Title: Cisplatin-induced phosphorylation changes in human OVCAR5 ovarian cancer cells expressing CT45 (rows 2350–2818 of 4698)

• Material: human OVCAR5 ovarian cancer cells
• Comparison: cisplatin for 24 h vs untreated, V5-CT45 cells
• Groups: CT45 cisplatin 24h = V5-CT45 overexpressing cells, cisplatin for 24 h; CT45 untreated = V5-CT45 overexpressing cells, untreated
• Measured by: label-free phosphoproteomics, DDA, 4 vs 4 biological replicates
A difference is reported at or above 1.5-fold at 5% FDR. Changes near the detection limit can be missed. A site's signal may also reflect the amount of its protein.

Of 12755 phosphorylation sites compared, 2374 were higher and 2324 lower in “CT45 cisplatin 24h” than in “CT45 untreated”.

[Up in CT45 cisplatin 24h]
• CEP350 S1805 [Q5VT06]  2.8x
• TNS3 Y354 [Q68CZ2]  2.8x
• POLR1F T322 [Q3B726]  2.8x
• SRRM2 S1424 [Q9UQ35]  2.7x
• CDC42EP4 S64 [Q9H3Q1]  2.7x
• WAPL S226 [Q7Z5K2]  2.7x
• PRCC S159 [Q92733]  2.7x
• FOXK1 S239 [P85037]  2.7x
• EIF5B S190 [O60841]  2.7x
• MCM3AP S425 [O60318]  2.7x
• PDXDC1 S714 [Q6P996]  2.7x
• KIAA1671 S402 and/or S404 [Q9BY89]  2.7x
• NHERF1 S302 [O14745]  2.7x
• TBC1D17 S608 [Q9HA65]  2.7x
• SRRM2 T252 [Q9UQ35]  2.7x
• NCOR2 S2058 [Q9Y618]  2.7x
• KDM3A S264 [Q9Y4C1]  2.7x
• MICALL1 S486 [Q8N3F8]  2.7x
• CEP170 S485 [Q5SW79]  2.7x
• TTLL12 T20 [Q14166]  2.7x
• EHMT2 S412 [Q96KQ7]  2.7x
• PDS5B T1370 [Q9NTI5]  2.7x
• NOP14 S146 [P78316]  2.7x
• VPS50 S561 [Q96JG6]  2.7x
• PPFIA1 S244 [Q13136]  2.7x
• XRCC1 S226 [P18887]  2.7x
• PRKAR1A S77 [P10644]  2.7x
• KANK2 T14 [Q63ZY3]  2.7x
• ZC3H13 S381 [Q5T200]  2.7x
• VRK3 S82 [Q8IV63]  2.7x
• TCOF1 S171 [Q13428]  2.7x
• TACC2 S2321 [O95359]  2.7x
• NUP35 S279 [Q8NFH5]  2.7x
• JCAD S755 [Q9P266]  2.7x
• LIG1 S91 [P18858]  2.7x
• HDGF S133 [P51858]  2.7x
• NFATC2IP S201 [Q8NCF5]  2.7x
• FAM91A1 S340 [Q658Y4]  2.7x
• MAP1A T616 [P78559]  2.7x
• HSF1 S326 [Q00613]  2.7x
• SMARCA4 S699 [P51532]  2.7x
• WIZ T989 [O95785]  2.7x
• SRSF4 S431 [Q08170]  2.7x
• IRS1 S345 [P35568]  2.7x
• HNRNPUL2 S185 [Q1KMD3]  2.7x
• ESF1 S296 [Q9H501]  2.7x
• ABCA2 S1331 [Q9BZC7]  2.7x
• MRTFA T450 [Q969V6]  2.7x
• INCENP T424 [Q9NQS7]  2.7x
• BUD13 S240 [Q9BRD0]  2.7x
• GLCCI1 S145 [Q86VQ1]  2.7x
• NOP14 S148 [P78316]  2.7x
• SCAF1 S929 [Q9H7N4]  2.7x
• MICALL1 S484 [Q8N3F8]  2.7x
• PABIR2 S137 and/or S141 [Q7Z309]  2.7x
• PRKAA1 S527 [Q13131]  2.7x
• R3HDM1 S282 [Q15032]  2.7x
• ABCA2 S1327 [Q9BZC7]  2.7x
• PPIG T358 [Q13427]  2.7x
• GOLGA4 S78 [Q13439]  2.7x
• SLC39A10 S570 [Q9ULF5]  2.7x
• PAG1 S295 and/or S298 [Q9NWQ8]  2.7x
• KMT2A S3511 [Q03164]  2.7x
• CLASP1 T711 [Q7Z460]  2.7x
• GBF1 S1785 [Q92538]  2.7x
• PRKAA1 S524 [Q13131]  2.7x
• RAP1GAP2 S613 [Q684P5]  2.7x
• IRS1 S527 [P35568]  2.7x
• KRT8 S478 [P05787]  2.7x
• SZT2 S1825 [Q5T011]  2.7x
• LSM14B S106 [Q9BX40]  2.7x
• SBNO1 S697 [A3KN83]  2.7x
• USP20 S132 [Q9Y2K6]  2.6x
• ARHGAP17 T753 [Q68EM7]  2.6x
• RTKN S218 [Q9BST9]  2.6x
• FLCN S73 [Q8NFG4]  2.6x
• NCOA5 S381 [Q9HCD5]  2.6x
• SLC12A6 S1029 [Q9UHW9]  2.6x
• LZTS2 T97 [Q9BRK4]  2.6x
• LZTS2 S99 [Q9BRK4]  2.6x
• RANBP2/RGPD4 S2280 [P49792]  2.6x
• THRAP3 S939 [Q9Y2W1]  2.6x
• PXN S106 [P49023]  2.6x
• ANKRD50 S1167 [Q9ULJ7]  2.6x
• ANKRD50 S1163 [Q9ULJ7]  2.6x
• SASH1 S1028 [O94885]  2.6x
• LUC7L2 S383 [Q9Y383]  2.6x
• WIZ S1012 and/or S1017 [O95785]  2.6x
• CHD4 T1553 [Q14839]  2.6x
• STK10 S450 [O94804]  2.6x
• ITPRID2 T1156 [P28290]  2.6x
• CDK11B/CDK11A S752 [P21127]  2.6x
• GIGYF2 S30 [Q6Y7W6]  2.6x
• LRRC41 S357 [Q15345]  2.6x
• MAP7D1 S552 [Q3KQU3]  2.6x
• TACC2 S2317 [O95359]  2.6x
• TEX2 T262 [Q8IWB9]  2.6x
• USP43 T1109 and/or S1111 [Q70EL4]  2.6x
• HMGN1 S86 [P05114]  2.6x
• SMARCC1 S825 [Q92922]  2.6x
• MDC1 S513 [Q14676]  2.6x
• MIS18A S39 and/or S40 [Q9NYP9]  2.6x
• EME1 S84 [Q96AY2]  2.6x
• NOP56 S467 and/or T468 [O00567]  2.6x
• TEX2 S266 [Q8IWB9]  2.6x
• TBC1D5 S544 [Q92609]  2.6x
• PDS5B S1162 [Q9NTI5]  2.6x
• IQSEC1 S225 [Q6DN90]  2.6x
• NCOR2 S1775 [Q9Y618]  2.6x
• BUD13 S172 [Q9BRD0]  2.6x
• PRP4K S580 [Q13523]  2.6x
• CYB561 S247 [P49447]  2.6x
• MARCKS S118 [P29966]  2.6x
• TBC1D4 S754 [O60343]  2.6x
• MCM3AP S422 [O60318]  2.6x
• PKP2 S102 [Q99959]  2.6x
• TBC1D5 S558 [Q92609]  2.6x
• CHAF1A S775 [Q13111]  2.6x
• ZC3HC1 S62 [Q86WB0]  2.6x
• TEX2 S166 [Q8IWB9]  2.6x
• NUP214 T437 [P35658]  2.6x
• UIMC1 S44 and/or S46 [Q96RL1]  2.6x
• CAMK2G S381 [Q13555]  2.6x
• JPT1 S88 [Q9UK76]  2.6x
• PHRF1 S864 [Q9P1Y6]  2.6x
• CBLB S484 [Q13191]  2.6x
• BAZ2B T2014 [Q9UIF8]  2.6x
• KIDINS220 S1361 [Q9ULH0]  2.6x
• ERBIN S844 [Q96RT1]  2.6x
• PTPRK T860 [Q15262]  2.6x
• SRSF2 S212 [Q01130]  2.6x
• BRPF3 S19 [Q9ULD4]  2.6x
• FOXK1 S243 [P85037]  2.6x
• TOP2A S1393 [P11388]  2.6x
• ITGB4 S1454 [P16144]  2.6x
• NOS1AP T212 [O75052]  2.5x
• ATAD2B S86 [Q9ULI0]  2.5x
• YBX1 S176 [P67809]  2.5x
• NMD3 T470 [Q96D46]  2.5x
• CHAF1B T433 [Q13112]  2.5x
• PHF6 S145 [Q8IWS0]  2.5x
• ERRFI1 S273 [Q9UJM3]  2.5x
• BLTP3A S1103 [Q6BDS2]  2.5x
• EPS15L1 S253 [Q9UBC2]  2.5x
• PRRC2A S363 [P48634]  2.5x
• MAPT S428 [P10636]  2.5x
• LSM14B S115 [Q9BX40]  2.5x
• BRCA1 S426 [P38398]  2.5x
• HIRIP3 S223 [Q9BW71]  2.5x
• NUP35 T273 [Q8NFH5]  2.5x
• RANBP3 S353 [Q9H6Z4]  2.5x
• ILF3 T469 [Q12906]  2.5x
• VCPIP1 T761 [Q96JH7]  2.5x
• SF3B1 S332 [O75533]  2.5x
• CTNNA1 S655 [P35221]  2.5x
• TJP1 S933 [Q07157]  2.5x
• PRKCI S11 [P41743]  2.5x
• ARID1A S696 [O14497]  2.5x
• DGCR8 S373 [Q8WYQ5]  2.5x
• ANKRD17 S2059 [O75179]  2.5x
• GRB7 S6 [Q14451]  2.5x
• TAF1 S1173 [P21675]  2.5x
• LIG1 S141 [P18858]  2.5x
• PROSER2 S212 [Q86WR7]  2.5x
• ANKRD11 S832 [Q6UB99]  2.5x
• NUMA1 S1991 [Q14980]  2.5x
• BRSK2 S435 [Q8IWQ3]  2.5x
• MPRIP S292 [Q6WCQ1]  2.5x
• PPHLN1 S208 [Q8NEY8]  2.5x
• ANLN T320 [Q9NQW6]  2.5x
• ZNF185 T513 [O15231]  2.5x
• ICE2 S605 [Q659A1]  2.5x
• SON S2013 [P18583]  2.5x
• RGL3 S569 [Q3MIN7]  2.5x
• CBX3 S99 [Q13185]  2.5x
• SMC1A S957 [Q14683]  2.5x
• ITGB4 T1455 [P16144]  2.5x
• MYO18A S101 [Q92614]  2.5x
• SRRM2 S295 and/or S297 [Q9UQ35]  2.5x
• PDLIM5 S313 [Q96HC4]  2.5x
• SZT2 S1819 [Q5T011]  2.5x
• ARFGEF2 S1511 [Q9Y6D5]  2.5x
• TRPS1 S127 [Q9UHF7]  2.5x
• DHX16 S106 [O60231]  2.5x
• SCAF11 S771 [Q99590]  2.5x
• CEP43 S160 [O95684]  2.5x
• PPFIA1 S744 [Q13136]  2.5x
• ARHGAP45 S93 [Q92619]  2.5x
• EIF5B S183 [O60841]  2.5x
• PROSER2 S41 [Q86WR7]  2.5x
• GRB7 S12 [Q14451]  2.5x
• CRYBG1 S430 [Q9Y4K1]  2.5x
• MED1 S1482 [Q15648]  2.5x
• PAXBP1 S154 [Q9Y5B6]  2.5x
• BAG3 S173 [O95817]  2.5x
• PLEKHF1 S227 [Q96S99]  2.5x
• PRR12 S915 [Q9ULL5]  2.5x
• CTNNA1 T654 [P35221]  2.5x
• LIMD1 S272 [Q9UGP4]  2.5x
• AGPS T68 [O00116]  2.5x
• HSPA4 T538 [P34932]  2.5x
• CEP170 S466 [Q5SW79]  2.5x
• SON S2009 [P18583]  2.5x
• PDLIM5 S137 [Q96HC4]  2.5x
• PRKCE S350 [Q02156]  2.5x
• PRKCE S346 [Q02156]  2.5x
• CTPS1 S578 [P17812]  2.5x
• LNPK S386 [Q9C0E8]  2.5x
• SAP30BP S22 [Q9UHR5]  2.5x
• RBBP6 S1699 [Q7Z6E9]  2.5x
• RBBP6 S1695 [Q7Z6E9]  2.5x
• MICALL1 S612 [Q8N3F8]  2.5x
• L3MBTL2 S67 [Q969R5]  2.5x
• SRRM1 S626 and/or S628 [Q8IYB3]  2.5x
• ZMYND8 T541 [Q9ULU4]  2.5x
• RRBP1 S1276 [Q9P2E9]  2.4x
• C19orf47 T155 [Q8N9M1]  2.4x
• NIFK T238 [Q9BYG3]  2.4x
• PARP2 S34 [Q9UGN5]  2.4x
• CDK12 S274 [Q9NYV4]  2.4x
• NUP98 S612 [P52948]  2.4x
• PPIG S413 [Q13427]  2.4x
• NDRG2 S338 [Q9UN36]  2.4x
• KDM2A S731 [Q9Y2K7]  2.4x
• VRK3 T58 [Q8IV63]  2.4x
• COIL S572 [P38432]  2.4x
• WAPL S221 [Q7Z5K2]  2.4x
• BTBD9 S595 [Q96Q07]  2.4x
• BTBD9 S598 [Q96Q07]  2.4x
• CHD3 S1605 [Q12873]  2.4x
• ZNF787 S46 [Q6DD87]  2.4x
• MAP1S S741 [Q66K74]  2.4x
• ADGRG6 S1168 [Q86SQ4]  2.4x
• ASAP1 S843 [Q9ULH1]  2.4x
• SLIRP T101 [Q9GZT3]  2.4x

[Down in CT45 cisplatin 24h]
• RRN3 S44 [Q9NYV6]  2.4x
• INPP5F S940 [Q9Y2H2]  2.4x
• PALS1 S25 [Q8N3R9]  2.4x
• TNS1 S746 [Q9HBL0]  2.4x
• HMGA1 T53 [P17096]  2.4x
• FAM53C S122 [Q9NYF3]  2.4x
• RPP25 S172 [Q9BUL9]  2.4x
• SMARCA5 S66 [O60264]  2.4x
• FMN1 S842 [Q68DA7]  2.4x
• REXO4 S111 [Q9GZR2]  2.4x
• PUM2 S587 [Q8TB72]  2.4x
• MAP3K11 S758 [Q16584]  2.4x
• RBM14 S620 [Q96PK6]  2.4x
• GTSE1 S611 [Q9NYZ3]  2.4x
• AHNAK S1445 [Q09666]  2.4x
• GDI2 S61 [P50395]  2.4x
• ULK1 S623 [O75385]  2.4x
• ATXN2 S642 [Q99700]  2.4x
• DHX9 S87 [Q08211]  2.4x
• SH3BP4 S131 [Q9P0V3]  2.4x
• WDR11 S402 [Q9BZH6]  2.4x
• ADAT1 S250 [Q9BUB4]  2.4x
• LIMA1 S698 [Q9UHB6]  2.4x
• HID1 S653 [Q8IV36]  2.4x
• LIMA1 S609 [Q9UHB6]  2.4x
• KLC2 S610 [Q9H0B6]  2.4x
• SACS S4264 [Q9NZJ4]  2.4x
• PRKAB1 S108 [Q9Y478]  2.4x
• ASAP1 S910 [Q9ULH1]  2.4x
• ATRIP S224 [Q8WXE1]  2.3x
• SRRM2 T1043 [Q9UQ35]  2.3x
• AAAS S495 [Q9NRG9]  2.3x
• MIA2 S745 [Q96PC5]  2.3x
• BRD8 S387 [Q9H0E9]  2.3x
• CCP110 S641 [O43303]  2.3x
• PKN2 S583 [Q16513]  2.3x
• ATG4B S383 [Q9Y4P1]  2.3x
• ZNF22 S42 [P17026]  2.3x
• HNRNPA3 S116 [P51991]  2.3x
• ATXN2 S784 [Q99700]  2.3x
• AJUBA S119 [Q96IF1]  2.3x
• HARS2 S67 [P49590]  2.3x
• PCYT1B S315 [Q9Y5K3]  2.3x
• MPZL1 S221 [O95297]  2.3x
• SAFB S24 [Q15424]  2.3x
• SATB2 S39 [Q9UPW6]  2.3x
• GOLGB1 S671 [Q14789]  2.3x
• KIF15 S1169 [Q9NS87]  2.3x
• FBXW5 S284 [Q969U6]  2.3x
• N4BP2 S751 [Q86UW6]  2.3x
• MKI67 T1327 [P46013]  2.3x
• UBR5 S327 [O95071]  2.3x
• TEX2 S149 [Q8IWB9]  2.3x
• GIGYF1 S638 [O75420]  2.3x
• MINDY1 S103 [Q8N5J2]  2.3x
• SRRM2 S1179 [Q9UQ35]  2.3x
• EHBP1 S408 [Q8NDI1]  2.3x
• NFKB1 S941 [P19838]  2.3x
• LMO7 S1026 [Q8WWI1]  2.3x
• SOX13 S335 [Q9UN79]  2.3x
• KLC3 S497 [Q6P597]  2.3x
• CLMN S921 [Q96JQ2]  2.3x
• PTPN12 S435 [Q05209]  2.3x
• ERF S131 [P50548]  2.3x
• CEP250 S2229 [Q9BV73]  2.3x
• SLC1A5 S535 [Q15758]  2.3x
• DEK S51 [P35659]  2.3x
• EPHB2 S776 [P29323]  2.3x
• SH3BP5L S362 [Q7L8J4]  2.3x
• DCUN1D5 S9 [Q9BTE7]  2.3x
• SCEL S475 [O95171]  2.3x
• DNAJC5 S10 [Q9H3Z4]  2.3x
• CCNYL1 S344 [Q8N7R7]  2.3x
• AKT1S1 S247 [Q96B36]  2.3x
• SARG S131 [Q9BW04]  2.3x
• PRRC2A S808 [P48634]  2.3x
• SMARCC2 S347 [Q8TAQ2]  2.3x
• LARP1 T1071 [Q6PKG0]  2.3x
• CTTNBP2NL S488 [Q9P2B4]  2.3x
• NOP58 S483 [Q9Y2X3]  2.3x
• DHX32 S562 [Q7L7V1]  2.3x
• ZNF185 S465 [O15231]  2.3x
• CHD8 S2008 [Q9HCK8]  2.3x
• PDPK1 S241 [O15530]  2.3x
• FAM53B S179 [Q14153]  2.3x
• SRGAP1 S906 [Q7Z6B7]  2.3x
• ABCF3 S83 [Q9NUQ8]  2.3x
• UBTF S484 [P17480]  2.3x
• STMN2/STMN1 S80 [Q93045]  2.3x
• KDM5B S986 [Q9UGL1]  2.3x
• SLAIN1 S202 [Q8ND83]  2.3x
• NHS S479 [Q6T4R5]  2.3x
• CEP170 S838 [Q5SW79]  2.3x
• HSPD1 S70 [P10809]  2.3x
• AKAP1 S429 [Q92667]  2.3x
• TLN2 T1843 [Q9Y4G6]  2.3x
• ACAP2 S775 [Q15057]  2.3x
• SHROOM1 S224 [Q2M3G4]  2.3x
• SON S142 [P18583]  2.3x
• TAB1 S7 [Q15750]  2.3x
• EPB41L1 S784 [Q9H4G0]  2.3x
• MTRR S171 [Q9UBK8]  2.3x
• BUD13 S325 [Q9BRD0]  2.3x
• HSPH1 S809 [Q92598]  2.3x
• TNKS1BP1 S601 [Q9C0C2]  2.3x
• MGA S2910 [Q8IWI9]  2.3x
• CCDC167 S42 [Q9P0B6]  2.3x
• HUWE1 S649 [Q7Z6Z7]  2.3x
• RECQL4 S323 [O94761]  2.3x
• TMC8 S658 [Q8IU68]  2.3x
• SYNRG S1075 [Q9UMZ2]  2.3x
• AKT1S1 T246 [Q96B36]  2.3x
• CDK12 S423 [Q9NYV4]  2.3x
• C6orf132 S736 [Q5T0Z8]  2.3x
• RNH1 T82 [P13489]  2.3x
• RALGAPA1 S797 [Q6GYQ0]  2.3x
• SRSF1 S2 [Q07955]  2.3x
• CRYBG3 S636 [Q68DQ2]  2.3x
• KNOP1 S119 [Q1ED39]  2.3x
• LIMD1 S384 [Q9UGP4]  2.3x
• COPE S13 [O14579]  2.3x
• MOB1A S38 [Q9H8S9]  2.3x
• PDE3B S495 [Q13370]  2.3x
• BRCA2 S2095 [P51587]  2.3x
• MORC3 S514 [Q14149]  2.3x
• PSMD1 T273 [Q99460]  2.3x
• TJP1 S968 [Q07157]  2.3x
• DUT S248 [P33316]  2.3x
• MDC1 S505 [Q14676]  2.3x
• PALM S124 [O75781]  2.3x
• SFPQ S273 [P23246]  2.3x
• EIF4G3 S232 [O43432]  2.3x
• ARHGAP11A S787 [Q6P4F7]  2.3x
• ANKRD11 S1792 [Q6UB99]  2.3x
• ZC3H11A S290 [O75152]  2.3x
• PLEKHG3 S1081 [A1L390]  2.3x
• FRYL S1539 [O94915]  2.3x
• TTC4 S51 [O95801]  2.3x
• EIF4G1 S1231 [Q04637]  2.3x
• USP4 S244 [Q13107]  2.3x
• RPS3A S263 [P61247]  2.3x
• ARHGEF26 S222 [Q96DR7]  2.3x
• U2AF2 S2 [P26368]  2.3x
• GAPVD1 S1105 [Q14C86]  2.3x
• AMBRA1 S639 [Q9C0C7]  2.2x
• TTC33 S197 [Q6PID6]  2.2x
• CCNL2 S348 [Q96S94]  2.2x
• STK26 S4 [Q9P289]  2.2x
• SLTM S553 [Q9NWH9]  2.2x
• SIPA1 S839 [Q96FS4]  2.2x
• AIFM1 S118 [O95831]  2.2x
• XRCC4 S256 [Q13426]  2.2x
• STK24/STK26/STK25 T184 [Q9Y6E0]  2.2x
• MAP7D1 S70 [Q3KQU3]  2.2x
• DCAF15 S310 [Q66K64]  2.2x
• CAV1 S37 [Q03135]  2.2x
• NPM1 S70 [P06748]  2.2x
• ZC3H13 S877 [Q5T200]  2.2x
• FOSL2 S230 [P15408]  2.2x
• DEAF1 S176 [O75398]  2.2x
• SND1 S909 [Q7KZF4]  2.2x
• PAK1IP1 S320 [Q9NWT1]  2.2x
• NHS S739 [Q6T4R5]  2.2x
• SRRM2 S2581 [Q9UQ35]  2.2x
• ACIN1 S825 [Q9UKV3]  2.2x
• ARID4A S863 [P29374]  2.2x
• TASOR S927 [Q9UK61]  2.2x
• ITPRID2 S665 [P28290]  2.2x
• ACIN1 S208 [Q9UKV3]  2.2x
• PCNT S44 [O95613]  2.2x
• NF1 S2543 [P21359]  2.2x
• EIF4G2 T508 [P78344]  2.2x
• ATN1 S677 [P54259]  2.2x
• ZC3H11A S108 [O75152]  2.2x
• MED1 T1051 [Q15648]  2.2x
• TNS4 S350 [Q8IZW8]  2.2x
• TNIK S769 [Q9UKE5]  2.2x
• PSME4 S1121 [Q14997]  2.2x
• ACACA S1259 [Q13085]  2.2x
• ARHGEF2 S886 [Q92974]  2.2x
• MAP4 S507 [P27816]  2.2x
• FLVCR1 S536 [Q9Y5Y0]  2.2x
• STK39 S371 [Q9UEW8]  2.2x
• MACF1 S7105 [H3BQK9]  2.2x
• RICTOR S1591 [Q6R327]  2.2x
• STOML2 T327 [Q9UJZ1]  2.2x
• PARP2 S226 [Q9UGN5]  2.2x
• PNO1 S36 [Q9NRX1]  2.2x
• ANKS1A S663 [Q92625]  2.2x
• CACTIN S489 [Q8WUQ7]  2.2x
• TRIM25 S435 [Q14258]  2.2x
• SETD2 S624 [Q9BYW2]  2.2x
• SLTM S944 [Q9NWH9]  2.2x
• FGD6 S692 [Q6ZV73]  2.2x
• UBR4 S2743 [Q5T4S7]  2.2x
• YBX3 S324 [P16989]  2.2x
• NCOR1 S2151 [O75376]  2.2x
• HNRNPL S52 [P14866]  2.2x
• SCAF11 S687 [Q99590]  2.2x
• RCOR1 S460 [Q9UKL0]  2.2x
• PRKCI T564 [P41743]  2.2x
• THOC1 S2 [Q96FV9]  2.2x
• RBMS2 S106 [Q15434]  2.2x
• AHNAK S3412 [Q09666]  2.2x
• SURF6 S206 [O75683]  2.2x
• SNX15 S227 [Q9NRS6]  2.2x
• ASPSCR1 S500 [Q9BZE9]  2.2x
• ARGLU1 S77 [Q9NWB6]  2.2x
• MISP S575 [Q8IVT2]  2.2x
• ARHGAP1 S223 [Q07960]  2.2x
• IBTK S1113 and/or S1116 [Q9P2D0]  2.2x
• MPHOSPH8 S403 [Q99549]  2.2x
• RPS2 S264 [P15880]  2.2x
• MARK3 S419 [P27448]  2.2x
• PPP1R12A S445 [O14974]  2.2x
• SYNE2 S2781 [Q8WXH0]  2.2x
• TTC7A S182 [Q9ULT0]  2.2x
• SON S283 [P18583]  2.2x
• DYNC1LI1 S405 [Q9Y6G9]  2.2x
• C2CD5 T818 [Q86YS7]  2.2x
• LSR S321 [Q86X29]  2.2x
• SH3PXD2B S291 [A1X283]  2.2x
• RERE S642 [Q9P2R6]  2.2x
• SEC22B S137 [O75396]  2.2x
• ECT2 S367 [Q9H8V3]  2.2x
• SEC23IP S926 [Q9Y6Y8]  2.2x
• YEATS2 S118 [Q9ULM3]  2.2x
• FOXJ2 S8 [Q9P0K8]  2.2x
• SASH1 S743 [O94885]  2.2x
• TUBA1C/TUBA1B S48 [Q9BQE3]  2.2x
• MTMR3 S647 [Q13615]  2.2x
• BCLAF1 S512 [Q9NYF8]  2.2x
• NOP2 S732 [P46087]  2.2x
• AFF4 S814 [Q9UHB7]  2.2x